Homo sapiens EHMT2 (Histone-lysine N-methyltransferase EHMT2) [Q96KQ7] (entries 1 to 269 of 539)

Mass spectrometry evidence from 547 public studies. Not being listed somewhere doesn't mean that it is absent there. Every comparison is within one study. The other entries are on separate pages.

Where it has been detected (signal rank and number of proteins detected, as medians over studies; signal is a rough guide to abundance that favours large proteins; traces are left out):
  D283 Med cells  #660 of 9600 (1 study)
  embryoid bodies  #680 of 7200 (1 study)
  NALM-6 cells  #1000 of 8100 (1 study)
  CHP-212 cells  #580 of 1900 (1 study)
  iPSC-derived neural cells  #1200 of 8300 (1 study)
  KBM-7 cells  #1200 of 7500 (1 study)
  iPSC-derived neuronal cells  #1200 of 7600 (1 study)
  Mast97 cells  #1500 of 8700 (1 study)
  MAST109 cells  #1500 of 8700 (1 study)
  cultured cancer cells  #1600 of 8300 (1 study)
  BT-20 cells  #1600 of 8100 (1 study)
  embryonic stem cells  #1500 of 7200 (5 studies, 760 to 3900)
  RC-K8 cells  #1600 of 7800 (1 study)
  KCNR cells  #1700 of 8700 (1 study)
  Flp-In T-REx 293 cells  #1700 of 8300 (1 study)
  ventricular zone  #1000 of 2600 (1 study)
  SK-MEL-28 cells  #2200 of 11000 (1 study)
  neural stem cells  #1900 of 8400 (2 studies, 1600 to 2300)
  OCI-Ly1 cells  #1900 of 7900 (1 study)
  frontal lobe  #1200 of 2900 (1 study)
  JJN-3 cells  #2000 of 8400 (1 study)
  OV231 cells  #1900 of 7200 (1 study)
  LNCaP AI cells  #1800 of 6700 (1 study)
  N/TERT-1 keratinocytes  #1900 of 6900 (1 study)
  MEL202 R625G-DEG cells  #2100 of 7900 (1 study)
  HL-60 cells  #1800 of 5700 (3 studies, 1600 to 2900)
  foreskin fibroblasts  #2000 of 7200 (1 study)
  iPSC-derived cardiomyocytes  #2200 of 8600 (2 studies, 2000 to 2500)
  medulloblastoma tumor  #2200 of 8300 (1 study)
  Burkitt lymphoma tumor  #1700 of 4900 (1 study)
  LM2 cells  #2100 of 7400 (1 study)
  cortical plate  #1300 of 2600 (1 study)
  brain organoids (Homo sapiens with Oropouche virus)  #1800 of 5200 (1 study)
  induced pluripotent stem cells  #2200 of 7500 (16 studies, middle half 1700 to 2500)
  prostate tumor orthograft (Homo sapiens with Mus musculus)  #1400 of 3100 (1 study)
  H1299 cells  #1900 of 5900 (2 studies, 970 to 2900)
  medulloblastoma  #2200 of 7700 (2 studies, 2200 to 2300)
  BT-549 cells  #2100 of 7000 (3 studies, 1900 to 4000)
  K029A cells  #2100 of 6600 (1 study)
  RH36 cells  #1700 of 4300 (1 study)
  SCaBER cells  #1900 of 5400 (1 study)
  1321N1 cells  #2700 of 11000 (1 study)
  CD34+ hematopoietic stem/progenitor cells  #2200 of 7000 (1 study)
  pancreas  #2000 of 6200 (1 study)
  Merkel cell carcinoma xenograft tumor (Homo sapiens with Mus musculus)  #2700 of 11000 (1 study)
  lung  #2600 of 9800 (2 studies, 1800 to 3300)
  H9 embryonic stem cells  #1800 of 4600 (1 study)
  MOLT-4 cells  #2000 of 5600 (2 studies, 1700 to 2200)
  SH-SY5Y cells  #2300 of 7500 (12 studies, middle half 1500 to 3200)
  MO3.13 cells  #1500 of 3200 (1 study)
  cervical squamous cell carcinoma cells  #2100 of 6300 (1 study)
  iPSC-derived cardiac cells  #2200 of 6800 (1 study)
  HT-1080 cells  #2500 of 8500 (2 studies, 1800 to 3100)
  TIG-3 cells  #2200 of 6700 (1 study)
  A673 cells  #2100 of 5900 (2 studies, 1500 to 2700)
  TEX cells  #2200 of 6800 (1 study)
  hESC-derived organoids  #2300 of 7200 (1 study)
  SEM cells  #2500 of 8100 (1 study)
  NCI-H929 cells  #2600 of 8500 (1 study)
  RKO cells  #2400 of 7100 (4 studies, 1600 to 3300)
  LS180 cells  #3000 of 11000 (1 study)
  hematopoietic stem cells  #1700 of 3500 (1 study)
  A549 cells (Homo sapiens with Influenza A virus)  #2800 of 8800 (2 studies, 2100 to 3400)
  imBMEP-A cells  #1800 of 3500 (1 study)
  MDA-MB-468 cells  #2800 of 8800 (2 studies, 2500 to 3100)
  Huh7 cells (Homo sapiens with MERS coronavirus)  #2500 of 6900 (1 study)
  Hep3B2.1-7 cells  #2400 of 6600 (1 study)
  THP-1 cells  #2300 of 6100 (9 studies, middle half 2100 to 3300)
  CD4+ T cells  #2700 of 7700 (2 studies, 2100 to 3200)
  fibroblasts (Homo sapiens with Murine respirovirus)  #2600 of 7300 (1 study)
  Huh7 cells (Homo sapiens with Severe acute respiratory syndrome coronavirus 2)  #2700 of 7600 (1 study)
  stem cell-derived cerebral organoids  #2300 of 5600 (1 study)
  Hs 578T cells  #2300 of 5500 (1 study)
  iPS cells  #2000 of 4300 (3 studies, 1800 to 3900)
  neural progenitor cells  #2700 of 7300 (3 studies, 1700 to 2900)
  293T cells  #2700 of 7600 (1 study)
  U2OS cells  #2700 of 7500 (6 studies, 1700 to 5000)
  ReN-derived astrocytes  #1500 of 2300 (1 study)
  KARPAS-45 cells  #1800 of 3400 (1 study)
  OV81.2 cells  #2700 of 7200 (1 study)
  293T cells (Homo sapiens with Severe acute respiratory syndrome coronavirus 2)  #2800 of 7600 (1 study)
  colon organoids  #2800 of 7500 (1 study)
  MD55A3 cells  #2800 of 7700 (1 study)
  NCI-H1568 cells  #2700 of 7200 (1 study)
  HEK293 Flp-In cells  #2900 of 8400 (1 study)
  KM12 cells  #2600 of 6700 (1 study)
  neural stem cell spheroids  #1700 of 2600 (1 study)
  ARPE-19 cells  #2900 of 8300 (1 study)
  lentoid bodies  #3000 of 8700 (1 study)
  acute myeloid leukemia cells  #2100 of 4300 (1 study)
  ovarian clear cell carcinoma cells  #2500 of 6100 (1 study)
  HAP1 cells  #2700 of 7100 (11 studies, middle half 2300 to 3200)
  PEO1 cells  #2600 of 6300 (1 study)
  Flp-In 293 cells  #2900 of 7700 (1 study)
  MCF-7 cells  #2700 of 6500 (18 studies, middle half 2100 to 3600)
  osteosarcoma cells  #2800 of 7100 (1 study)
  Ewing sarcoma xenograft tumors (Homo sapiens with Mus musculus)  #2500 of 5600 (1 study)
  LOUCY cells  #2000 of 3600 (1 study)
  RD cells  #3000 of 7700 (2 studies, 1700 to 4300)
  HEK293T cells (Homo sapiens with Severe acute respiratory syndrome coronavirus 2)  #2500 of 5200 (1 study)
  peripheral blood leukemia cells  #2600 of 5600 (3 studies, 2500 to 3000)
  lymphoma cell lines  #3300 of 9100 (1 study)
  T-ALL cells  #3000 of 7500 (1 study)
  T2 cells  #2400 of 4700 (1 study)
  HEK293T cells  #2900 of 7000 (22 studies, middle half 2300 to 3500)
  Caco-2 cells  #2900 of 7100 (2 studies, 1700 to 4100)
  peripheral blood AML blasts  #2600 of 5500 (1 study)
  fibroblasts  #3000 of 7500 (2 studies, 2500 to 3500)
  KG-1 cells  #2700 of 6000 (1 study)
  tumor pericytes  #2600 of 5600 (1 study)
  giant cell tumor of bone cells  #2900 of 7000 (1 study)
  cancer cell lines  #2900 of 6900 (2 studies, 1400 to 4400)
  KYSE-270 cells  #3200 of 8300 (1 study)
  glioma stem cells  #3300 of 8500 (2 studies, 3200 to 3300)
  ALL-SIL cells  #2000 of 3300 (1 study)
  CD34+ bone marrow cells  #2300 of 4100 (1 study)
  JeKo-1 cells  #2700 of 5500 (1 study)
  SK-N-BE(2) cells (Homo sapiens with Human alphaherpesvirus 3)  #2700 of 5600 (1 study)
  Ramos cells  #2900 of 6600 (3 studies, 2600 to 4100)
  SKOV3-IP1 cells  #2900 of 6300 (1 study)
  HPAC cells  #2800 of 6100 (1 study)
  DAOY cells  #2800 of 5900 (2 studies)
  MIA PaCa-2 cells  #2900 of 6500 (6 studies, 2800 to 3900)
  SNU-423 cells  #3000 of 6600 (1 study)
  22Rv1 cells  #2700 of 5500 (4 studies, 300 to 3400)
  HCT116 cells  #2800 of 6000 (21 studies, middle half 2500 to 3500)
  OCI-AML3 cells  #2400 of 4500 (2 studies, 1500 to 3400)
  U1 cells (Homo sapiens with Human immunodeficiency virus 1)  #2900 of 6400 (1 study)
  OE33 cells  #2700 of 5500 (1 study)
  HMC3 cells  #3300 of 8100 (2 studies, 2900 to 3700)
  proximal tubular epithelial cells  #2900 of 6400 (1 study)
  renal proximal tubular epithelial cells  #3200 of 7500 (1 study)
  LP-1 cells  #3300 of 8100 (1 study)
  trophectoderm-like cells  #3400 of 8600 (1 study)
  PLB-985 cells  #2900 of 5900 (1 study)
  T47D cells  #2800 of 5800 (2 studies, 1900 to 3800)
  HEK293 cells  #3100 of 7000 (32 studies, middle half 2600 to 3700)
  double-positive cells  #2800 of 5800 (1 study)
  cerebral organoids  #3000 of 6500 (6 studies, 2000 to 3900)
  SK-MEL-147 cells  #3300 of 8000 (1 study)
  OVCAR-3 cells  #3500 of 8700 (2 studies, 2200 to 4800)
  renal proximal tubular epithelial cells (Homo sapiens with BK polyomavirus)  #3300 of 7500 (1 study)
  BE(2)-C cells  #3200 of 7400 (1 study)
  SUM159PT cells  #3000 of 6400 (1 study)
  HSMM-C3 cells  #2400 of 4100 (1 study)
  glioblastoma cells  #3500 of 8700 (2 studies, 2800 to 4200)
  Kasumi-1 cells  #2500 of 4500 (3 studies, 2200 to 2900)
  EGI-1 cells  #2900 of 5800 (1 study)
  mobilized peripheral blood CD34+ cells  #3400 of 8300 (1 study)
  Panc 10.05 cells  #2800 of 5500 (1 study)
  choroid plexus organoids  #3000 of 6300 (1 study)
  patient-derived glioblastoma cells  #2400 of 4100 (1 study)
  induced neurons  #3300 of 7600 (3 studies, 1300 to 3700)
  neurons  #2900 of 5800 (1 study)
  kidney tubular epithelial cells  #3700 of 9200 (1 study)
  Huh7 cells  #3400 of 7500 (8 studies, middle half 2800 to 3800)
  HSC-6 cells  #2200 of 3200 (1 study)
  SCC13 cells  #2600 of 4400 (1 study)
  ML-2 cells  #3000 of 5800 (1 study)
  THP-1 cells (Homo sapiens with Semliki Forest virus)  #2700 of 4900 (1 study)
  RS4;11 cells  #3000 of 5800 (1 study)
  AML blasts  #3000 of 5800 (2 studies)
  bone marrow mesenchymal stem cells  #3300 of 7100 (1 study)
  OPM-2 cells  #3500 of 8100 (1 study)
  gastric cancer cell lines  #3400 of 7500 (1 study)
  pluripotent stem cell-derived neurons  #2500 of 4100 (1 study)
  spleen  #2200 of 3200 (1 study)
  UT-7 cells  #3000 of 5900 (1 study)
  U937 cells  #3000 of 5800 (5 studies, 750 to 3500)
  HFFF-TERT fibroblasts (Homo sapiens with human cytomegalovirus)  #3400 of 7300 (1 study)
  Ishikawa cells  #3300 of 6800 (1 study)
  cultured breast cell line  #3300 of 6900 (1 study)
  MCF7 and T47D cells  #3400 of 7400 (1 study)
  MM6 cells  #3100 of 5900 (1 study)
  NB1 cells  #3600 of 8300 (2 studies, 3000 to 4300)
  CCRF-CEM cells  #2400 of 3600 (1 study)
  colon goblet cells  #3300 of 6800 (1 study)
  A-498 cells  #3400 of 7400 (1 study)
  telencephalic organoids  #3100 of 5900 (1 study)
  Mono-Mac-6 cells  #3100 of 6000 (1 study)
  RPMI-8226 cells  #3200 of 6200 (2 studies, 2800 to 3500)
  patient-derived tumoroids  #3300 of 6600 (1 study)
  EOL-1 cells  #3100 of 5900 (1 study)
  K562 cells  #3200 of 6200 (19 studies, middle half 2200 to 3600)
  A431 cells  #3600 of 8000 (2 studies, 2400 to 4800)
  pluripotent stem cells  #3000 of 5600 (1 study)
  pelvis bone marrow  #3000 of 5500 (1 study)
  PANC-1 cells  #3600 of 7800 (3 studies, 3100 to 4000)
  OCI-AML2 cells  #2900 of 5200 (2 studies, 2400 to 3400)
  BeWo b30 cells  #2600 of 4000 (1 study)
  bladder cancer cell lines  #2800 of 4900 (1 study)
  C-28/I2 cells  #2500 of 3800 (1 study)
  NB4 cells  #3200 of 6000 (1 study)
  KG-1a cells  #3200 of 6000 (1 study)
  tumor  #3200 of 6200 (1 study)
  OCI-AML5 cells  #3200 of 5900 (1 study)
  H441 cells  #3600 of 7600 (3 studies, 1900 to 4400)
  T cells  #3000 of 5100 (1 study)
  iPSC-derived cardioids  #2800 of 4600 (1 study)
  SW1990 cells  #3500 of 7000 (1 study)
  DKFZ-BT40 cells  #3100 of 5600 (1 study)
  HaCaT cells  #3800 of 8400 (3 studies, 3200 to 5400)
  H460 cells  #3400 of 6500 (1 study)
  Huh7 xenograft tumor (Homo sapiens with Mus musculus)  #2800 of 4400 (1 study)
  OECM-1 cells  #3400 of 6700 (1 study)
  ovarian tumor  #3800 of 8100 (2 studies, 3100 to 4400)
  AML cells  #3100 of 5400 (2 studies, 3000 to 3100)
  SW480 cells  #3600 of 7400 (6 studies, 2300 to 5500)
  BT-474 cells  #3200 of 5800 (4 studies, 1700 to 3800)
  MM.1S cells  #3500 of 6800 (3 studies, 2100 to 4000)
  SK-N-BE(2) cells  #3400 of 6600 (2 studies, 2300 to 4500)
  SW620 cells  #3500 of 6800 (3 studies, 1500 to 4300)
  NT2-D1 cells  #3000 of 4800 (1 study)
  mesenchymal stem cells  #3600 of 6900 (2 studies, 3000 to 4100)
  VCaP cells  #3400 of 6300 (2 studies)
  iPSC-derived neurons  #3700 of 7500 (4 studies, 2400 to 5100)
  HepG2 cells  #3800 of 7800 (12 studies, middle half 3200 to 4600)
  THP-1 macrophages  #3400 of 6300 (2 studies, 2900 to 3900)
  HLE-B3 cells  #2900 of 4600 (1 study)
  SU.86.86 cells  #3800 of 7900 (1 study)
  breast  #3300 of 5900 (1 study)
  MFM223 and MDA-MB-231 cells  #3600 of 6900 (1 study)
  skin fibroblasts  #3500 of 6500 (2 studies, 2300 to 4700)
  HK-2 cells (Homo sapiens with Severe acute respiratory syndrome coronavirus 2)  #2900 of 4300 (1 study)
  SET-2 cells  #3300 of 5900 (1 study)
  skin tumor  #3500 of 6500 (1 study)
  LM3 cells  #3200 of 5300 (1 study)
  vertebra bone marrow  #3200 of 5400 (1 study)
  urothelial cells  #3800 of 7500 (1 study)
  A375 cells  #3900 of 8000 (4 studies, 2900 to 4400)
  HaCaT cells (Homo sapiens with Human alphaherpesvirus 1)  #3300 of 5800 (1 study)
  MDA-MB-231 cells  #3500 of 6400 (13 studies, middle half 2500 to 3900)
  OVCAR-8 cells  #3500 of 6300 (2 studies, 2900 to 4100)
  prostate cancer cells  #4000 of 8400 (2 studies, 3200 to 4800)
  GAMG cells  #3800 of 7400 (1 study)
  DKFZ-BT66 cells  #3300 of 5700 (1 study)
  A2780 cells  #3800 of 7600 (2 studies, 3600 to 4100)
  osteoblasts  #3700 of 7100 (1 study)
  iPSC-derived myoblasts  #3400 of 5700 (1 study)
  SNU-C5 cells (Homo sapiens with Escherichia coli)  #4200 of 9100 (1 study)
  Huh7 cells (Homo sapiens with SARS coronavirus)  #3600 of 6500 (1 study)
  leukemic stem/progenitor cells  #3900 of 7800 (1 study)
  urothelial cells (Homo sapiens with BK polyomavirus)  #3900 of 7500 (1 study)
  melanoma cells  #3900 of 7400 (1 study)
  H4 cells  #3200 of 5100 (1 study)
  PSN1 cells  #4200 of 8900 (1 study)
  PNT1A cells  #3300 of 5300 (1 study)
  pancreatic neuroendocrine neoplasm  #3800 of 7000 (1 study)
  A549 cells  #3800 of 6900 (13 studies, middle half 3300 to 4100)
  iPSC-derived cardiomyocyte differentiation culture  #3000 of 4400 (1 study)
  EBC-1 cells  #3800 of 7100 (1 study)
  HFFF2 cells (Homo sapiens with Human betaherpesvirus 5)  #3800 of 6800 (1 study)
  THP-1 macrophages (Homo sapiens with Vaccinia virus)  #3900 of 7200 (1 study)
  iPSC-derived astrocytes (Homo sapiens with JC polyomavirus)  #4000 of 7600 (1 study)
  HEL92.1.7 cells  #3500 of 5800 (1 study)
  BT40 cells  #3100 of 4600 (1 study)
  iPSC-derived midbrain progenitor cells  #3800 of 6700 (1 study)
  astrocytes (Homo sapiens with Human immunodeficiency virus 1 with Severe acute respiratory syndrome coronavirus 2)  #3400 of 5600 (1 study)
  HMy2.C1R cells  #4100 of 7700 (1 study)
  IGROV1 cells  #3300 of 5200 (1 study)
  SIG-M5 cells  #3500 of 5800 (1 study)
  luminal progenitor cells  #3600 of 5800 (1 study)
  LS1034 cells  #4100 of 7900 (1 study)
  HT-29 cells  #4300 of 8300 (4 studies, 2400 to 5200)
  SNU-C5 cells  #4200 of 8000 (1 study)
  transplanted colon organoids  #3900 of 6700 (1 study)
  LNCaP cells  #3800 of 6300 (4 studies, 2200 to 4600)
  QBI-293 cells  #3900 of 7000 (1 study)
  UM-UC-3 cells  #3400 of 5200 (1 study)